Mus musculus Pgam2 Phosphoglycerate mutase 2

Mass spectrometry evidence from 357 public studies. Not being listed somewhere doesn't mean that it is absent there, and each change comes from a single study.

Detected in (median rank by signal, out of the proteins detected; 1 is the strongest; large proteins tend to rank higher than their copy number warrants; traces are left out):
- sperm — #7 of 4200 (3 studies, 6 to 58)
- rectus femoris muscle — #12 of 2700 (1 study)
- gastrocnemius muscle — #20 of 1800 (7 studies, 12 to 22)
- diaphragm — #37 of 6100 (1 study)
- muscle — #28 of 3500 (3 studies, 24 to 36)
- skeletal muscle — #28 of 3000 (18 studies, middle half 20 to 37)
- muscle-tendon junction — #31 of 3400 (1 study)
- extensor digitorum longus muscle — #33 of 3400 (2 studies, 28 to 38)
- quadriceps muscle — #36 of 3100 (3 studies, 15 to 89)
- tibialis anterior muscle — #28 of 1900 (4 studies, 23 to 34)
- soleus muscle — #39 of 3500 (8 studies, middle half 28 to 56)
- testis — #54 of 4800 (8 studies, middle half 48 to 140)
- triceps brachii muscle — #35 of 2000 (1 study)
- left atrium — #65 of 5300 (2 studies, 59 to 71)
- right atrium — #74 of 5500 (2 studies, 64 to 84)
- round spermatids — #82 of 6100 (2 studies, 54 to 110)
- heart infarct border zone — #67 of 2900 (1 study)
- left ventricle — #99 of 4600 (7 studies, 61 to 160)
- lens fiber cells — #76 of 2300 (1 study)
- right ventricle — #110 of 4800 (4 studies, 80 to 130)
- heart — #98 of 3300 (40 studies, middle half 76 to 140)
- bone marrow — #170 of 6200 (3 studies, 120 to 310)
- heart left ventricle — #110 of 2500 (8 studies, middle half 82 to 170)
- flexor digitorum brevis muscle — #98 of 1700 (1 study)
- embryonic heart ventricle — #54 of 500 (1 study)
- spermatogonia — #210 of 7300 (1 study)
- cardiac outflow tract — #220 of 6200 (1 study)
- neuroblastoma tumor — #270 of 8200 (2 studies, 270 to 280)
- cardiomyocytes — #140 of 1600 (4 studies, 120 to 300)
- back skin — #230 of 3600 (1 study)
- lens — #230 of 3100 (2 studies)
- microglia — #340 of 6000 (3 studies, 220 to 1500)
- forepaw — #270 of 3500 (1 study)
- brown adipose tissue — #310 of 3000 (10 studies, middle half 200 to 540)
- skeletal muscle fibers — #240 of 1700 (2 studies, 200 to 280)
- pelvis — #490 of 6100 (1 study)
- colon (Mus musculus with Citrobacter rodentium) — #450 of 4700 (1 study)
- spermatocytes — #560 of 7000 (1 study)
- bone marrow-derived dendritic cells — #360 of 2600 (1 study)
- cerebrospinal fluid — #250 of 1100 (5 studies, 140 to 460)
- synovial fluid — #340 of 2000 (1 study)
- kidney tubules — #600 of 6100 (2 studies, 530 to 670)
- spleen — #720 of 8400 (4 studies, 330 to 3000)
- C2C12 myotubes — #490 of 3700 (4 studies, 220 to 1600)
- blood plasma (Mus musculus with Candida albicans) — #180 of 450 (1 study)
- bone marrow-derived dendritic cells (Mus musculus with Murine coronavirus) — #440 of 2600 (1 study)
- kidney — #640 of 4800 (26 studies, middle half 450 to 1100)
- muscle stem cells — #710 of 5900 (2 studies, 430 to 980)
- thoracic aorta — #620 of 4400 (2 studies, 340 to 900)
- Th17 cells — #530 of 3100 (1 study)
- kidney cortex — #410 of 1700 (2 studies, 330 to 490)
- efferent mesenteric lymph — #180 of 350 (1 study)
- tendon — #540 of 3000 (2 studies, 89 to 1000)
- aorta — #540 of 2800 (4 studies, 370 to 2400)
- kidney abscess (Mus musculus with Staphylococcus aureus) — #480 of 2100 (1 study)
- ear dermis — #460 of 2000 (1 study)
- blood serum — #310 of 840 (3 studies, 200 to 610)
- urine — #510 of 2000 (1 study)
- subcutaneous adipose tissue — #910 of 6200 (2 studies, 140 to 1700)
- visceral adipose tissue — #950 of 6300 (2 studies, 520 to 1400)
- sciatic nerve — #940 of 5500 (6 studies, 180 to 1200)
- abscess interface (Mus musculus with Staphylococcus aureus) — #600 of 2200 (1 study)
- blood plasma — #390 of 900 (6 studies, 150 to 610)
- peripheral nerve — #730 of 2900 (1 study)
- glomeruli — #1400 of 9700 (1 study)
- forearm bone — #1200 of 6400 (1 study)
- prostate — #840 of 3100 (2 studies, 220 to 1500)
- cornea — #530 of 1100 (1 study)
- lung — #1200 of 5800 (13 studies, middle half 840 to 2200)
- glomerulus — #1100 of 4200 (3 studies, 250 to 1900)
- femur — #1000 of 3700 (2 studies, 320 to 1800)
- calvarial osteoblasts — #1200 of 4800 (1 study)
- nucleus accumbens — #1300 of 5400 (1 study)
- primary neurons — #1800 of 9200 (1 study)
- epididymal white adipose tissue — #1400 of 4600 (2 studies, 1000 to 1700)
- paw skin — #1700 of 6900 (2 studies, 530 to 2800)
- RAW264.7 cells — #1300 of 3800 (2 studies, 1200 to 1400)
- aortic root — #1100 of 2400 (1 study)
- cortical GFP-negative cells — #1400 of 3900 (2 studies, 1100 to 1600)
- cone photoreceptors — #730 of 1100 (1 study)
- mammary xenograft tumor (Homo sapiens with Mus musculus) — #2000 of 8100 (1 study)
- dorsal root ganglion — #2000 of 7900 (3 studies, 740 to 2000)
- neural retina — #1800 of 6200 (2 studies, 260 to 3300)
- spinal cord macrophages — #2100 of 8400 (1 study)
- kidney glomerulus — #2200 of 8800 (1 study)
- spinal cord — #1400 of 3400 (2 studies, 1000 to 1700)
- skin — #1200 of 2600 (3 studies, 300 to 1600)
- thymus — #2100 of 7900 (2 studies, 160 to 4100)
- liver — #1800 of 5100 (22 studies, middle half 690 to 2300)
- subcutaneous white adipose tissue — #2000 of 5900 (2 studies, 1600 to 2300)
- cortex — #2000 of 5400 (2 studies, 1100 to 2900)
- primary myoblasts — #1900 of 5000 (2 studies, 1500 to 2400)
- dentate gyrus granule cell layer — #1700 of 3700 (1 study)
- striatum — #2000 of 5400 (6 studies, 130 to 4400)
- BV-2 cells — #1400 of 2500 (1 study)
- lung tumor — #1900 of 4400 (1 study)
- hypothalamus — #2300 of 6300 (4 studies, 990 to 4100)
- retina — #2600 of 7500 (2 studies, 1100 to 4000)
- hippocampus — #2200 of 4900 (23 studies, middle half 1500 to 2400)
- cerebellum — #2200 of 4800 (2 studies, 1700 to 2600)
- cortical thymic epithelial cells — #1800 of 2900 (1 study)
- blastocyst — #2500 of 5200 (2 studies, 1100 to 3900)
- cerebral cortex — #2900 of 6700 (8 studies, middle half 2600 to 3000)
- brain — #2900 of 6000 (21 studies, middle half 1700 to 3500)
- frontal cortex — #2500 of 4200 (1 study)
- hippocampal CA pyramidal cell layer — #2400 of 3800 (1 study)
- thalamus — #3700 of 8800 (1 study)
- fibroblasts — #2800 of 4800 (1 study)
- macrophages — #3000 of 5500 (2 studies, 2800 to 3300)
- prefrontal cortex — #3100 of 5600 (4 studies, 2300 to 3500)
- cultured hippocampal neurons — #2800 of 4400 (1 study)
- corpus callosum — #3000 of 5100 (2 studies, 2700 to 3300)
- bone marrow inflammatory monocytes — #3500 of 6700 (1 study)
- adipose tissue — #3500 of 6500 (1 study)
- pluripotent stem cells — #3700 of 7000 (1 study)
- lung adenocarcinoma cells — #3600 of 5500 (1 study)
- lung fibroblasts — #4300 of 7100 (1 study)
- tenocytes — #4100 of 6200 (1 study)
- stomach — #5300 of 7700 (1 study)

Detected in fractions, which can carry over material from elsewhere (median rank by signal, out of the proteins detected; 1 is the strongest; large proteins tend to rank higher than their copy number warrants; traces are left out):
- skeletal muscle, cytosol — #11 of 1500 (1 study)
- skeletal muscle, soluble fraction — #26 of 3100 (1 study)
- gastrocnemius muscle, soluble fraction — #42 of 4300 (1 study)
- skeletal muscle, myofibrillar fraction — #55 of 1100 (1 study)
- skeletal muscle, insoluble fraction — #82 of 1800 (1 study)
- triceps brachii muscle, soluble fraction — #58 of 720 (1 study)
- heart left ventricle, soluble fraction — #150 of 3800 (1 study)
- heart, membranes — #200 of 3800 (2 studies, 180 to 220)
- triceps brachii muscle, myofibrillar fraction — #94 of 460 (1 study)
- skeletal muscle, integral membranes — #160 of 1100 (1 study)
- heart, mitochondria — #230 of 1600 (4 studies, 170 to 370)
- striatum, synaptosomes — #540 of 7800 (1 study)
- primary myoblasts, cytoplasm — #400 of 3800 (1 study)
- skeletal muscle, mitochondria — #270 of 1000 (1 study)
- hippocampus, cytosol — #1100 of 7800 (1 study)
- heart, decellularized extracellular matrix — #630 of 2600 (1 study)
- kidney, nuclear extract — #1400 of 7200 (1 study)
- lung, nuclear extract — #1500 of 7400 (1 study)
- cerebral cortex, cytosol — #1600 of 8200 (1 study)

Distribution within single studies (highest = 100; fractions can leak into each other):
- left ventricle 100, right ventricle 81, left atrium 53, right atrium 45
- skeletal muscle 100, heart 25, telencephalon 15, kidney 15, down to lung 11
- kidney 100, brain 20, liver 14
- skeletal muscle 100, heart 30, bone marrow 4, kidney 1, down to stomach 1
- sciatic nerve 100, paw skin 46, dorsal root ganglion 9, dorsal spinal cord 4

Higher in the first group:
- mTOR inhibitor (5 days) vs normal E4.5, in single pre-implantation mouse embryos: 2.9x (n=4)
- 5 days after Trypanosoma brucei brucei infection vs before infection, in haptoglobin-knockout mice, in blood plasma of haptoglobin-knockout mice: 4.1x (n=4)
- 12 days after Trypanosoma brucei brucei infection vs before infection, in control Black mice, in blood plasma of C57BL/6 (Black) mice: 2x (n=3)
- 12 days after Trypanosoma brucei brucei infection vs before infection, in haptoglobin-knockout mice, in blood plasma of haptoglobin-knockout mice: 2.2x (n=3)
- Compound 27 Elovl1 inhibitor (5 days) vs vehicle, in cytoplasmic fraction of bone marrow cells from INR leukemic mice co-cultured with bone marrow endothelial cells: 1.9x (n=3)
- 4 weeks vs 1 week of age, in brain of C57BL/6J mice: 2.8x (n=9)
- Ssbp1 knockout vs control, in ultrapure mitochondria isolated from hearts of 17-week-old mice: 1.3x (n=5)
- Tfam knockout vs control, in Percoll-purified mitochondria from hearts of mice: 1.8x (n=2)
- Nrf2 knockout vs wild type, in hippocampus of mice: 1.5x (n=6)
- 4 weeks vs 1 week of age, in kidney of C57BL/6J mice: 2.4x (n=10)
- postnatal day 1 vs embryonic day 15.5, wild type, in whole lenses of postnatal day 1 C57BL/6J mice vs whole lenses of embryonic day 15.5 C57BL/6J mice: 2.4x (n=3)
- postnatal day 30 vs postnatal day 1, wild type, in whole lenses of postnatal day 30 C57BL/6J mice vs whole lenses of postnatal day 1 C57BL/6J mice: 2.1x (n=3)
- APP NL-G-F knock-in vs wild type, 12 months old, in CD11b-positive microglia isolated from cerebrum of mice: 2x (n=3)
- early diplotene vs late pachytene spermatocytes, in sorted male germ cells from mouse testis: 2.1x (n=3)

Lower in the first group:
- high-fat diet vs regular chow diet, 6 months, in aorta of Ldlr-deficient mice: 1.6x (n=4)
- CPT1 inhibitor vs none, both under mTOR inhibitor for 5 days, in single pre-implantation mouse embryos: 3x (n=4)
- FOXO inhibitor vs none, both with L-carnitine under mTOR inhibitor for 5 days, in single pre-implantation mouse embryos: 4.4x (n=5)
- T-cadherin siRNA vs control siRNA, in C2C12 mouse myotubes: 1.7x (n=4)
- sorafenib vs DMSO, in C2C12 mouse myotubes: 6.5x (n=3)
- COX10 knockout vs wild type, in gastrocnemius muscle of adult male mice: 2.4x (n=3)
- 96 h vs 0 h, in mouse embryonic stem cell-derived gastruloids: quantified only in 0 h (n=3)
- 120 h vs 0 h, in mouse embryonic stem cell-derived gastruloids: quantified only in 0 h (n=3)
- heterozygous Chchd10 mutant knock-in vs wild type, in heart tissue of mice: 1.7x (n=4)
- Barth syndrome model vs wild type, both given solvent, in heart tissue of mice: 1.9x (n=3)
- Rbm20-R636Q homozygous (DCM) vs wild type, both given PBS, in hearts of mice: 1.4x (n=4)
- wild-type Citrobacter rodentium infection vs uninfected, in intestinal epithelial cells isolated from the colon of mice: 1.9x (n=2)
- unilateral ureteral obstruction vs sham operation, in kidney of adult mice: 4.2x (n=5)
- liver-specific Uox knockout vs control, in kidney of mice with hepatocyte-specific Uox deletion and control mice: 1.7x (n=6)
- K6W-Ub transgenic vs wild type, at postnatal day 1, in whole lenses of postnatal day 1 C57BL/6J mice: 2.5x (n=3)
- Adh5 knockout vs wild type, both bleomycin-treated, in lung of adult C57BL/6J mice: 1.4x (n=3)
- Neisseria OMVs (50 µg/mL, 24 h) vs PBS, in mouse macrophages in culture: 5.4x (n=3)
- IFN-γ and LPS (24 h) vs untreated, in mouse RAW264.7 macrophage cell line: 5.7x (n=3, technical repeats)
- human aromatase overexpression (AROM+) vs wild type, in testis of 11-month-old male mice: 2.7x (n=3)
- Mov10l1 conditional knockout vs littermate control, in testes of adult mice: 2.7x (n=5)
- NHWD870 (4 mg/kg, 3 weeks) vs untreated, in testis of six-week-old male C57 mice: 1.9x (n=3)

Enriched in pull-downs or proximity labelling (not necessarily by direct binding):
- Tfam-FLAG vs wild-type anti-FLAG pull-down, high-salt buffer, in anti-FLAG pull-downs from crude mitochondria of colon of 13-week-old mice: quantified only in FLAG high salt (n=4)

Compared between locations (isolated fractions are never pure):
- dorsal spinal cord vs dorsal root ganglia, in Mus musculus: 2.3x lower (n=6)
- heart vs skeletal muscle, in Mus musculus: 3.9x lower (n=4)
- kidney vs brain, in Mus musculus: 5x higher (n=2)
- kidney vs liver, ZT4, in Mus musculus nuclear extract: quantified only in Kidney ZT4 (n=3)
- kidney vs liver, ZT7, in Mus musculus nuclear extract: quantified only in Kidney ZT7 (n=3)
- kidney vs liver, ZT10, in Mus musculus nuclear extract: 6.3x higher (n=3)
- left atrium vs left ventricle, in heart tissue of mice: 1.9x lower (n=3)
- liver vs brain, in Mus musculus: 1.4x lower (n=2)
- lung vs liver, ZT7, in Mus musculus nuclear extract: quantified only in Lung ZT7 (n=3)
- lung vs liver, ZT10, in Mus musculus nuclear extract: 2.5x higher (n=3)
- pDC vs cDC1, in Mus musculus: 1.6x higher (n=4)
- pDC vs cDC2, in Mus musculus: 1.5x higher (n=4)
- right atrium vs right ventricle, in heart tissue of mice: 1.8x lower (n=3)
- type IIb vs type I fibers, in myosin-heavy-chain-immunolabeled, laser-microdissected skeletal muscle fibers from soleus and tibialis anterior of wild-type mice: 7.9x higher (n=15)
- type IIx vs type I fibers, in myosin-heavy-chain-immunolabeled, laser-microdissected skeletal muscle fibers from soleus and tibialis anterior of wild-type mice: 3.1x higher (n=13)
- type IIx vs type IIb fibers, in myosin-heavy-chain-immunolabeled, laser-microdissected skeletal muscle fibers from soleus and tibialis anterior of wild-type mice: 1.9x lower (n=13)